LOC100756430 Copine-1 in Cricetulus griseus [G3HAR2]

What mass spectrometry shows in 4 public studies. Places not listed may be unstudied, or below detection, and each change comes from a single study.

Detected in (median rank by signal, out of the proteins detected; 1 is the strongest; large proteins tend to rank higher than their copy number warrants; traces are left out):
- CHO-K1 cells [rank 830 of 4400 (3 studies, 740 to 1100)]
- V79 cells [rank 760 of 2200 (1 study)]
- CHO-K1GS cells [rank 2200 of 4700 (1 study)]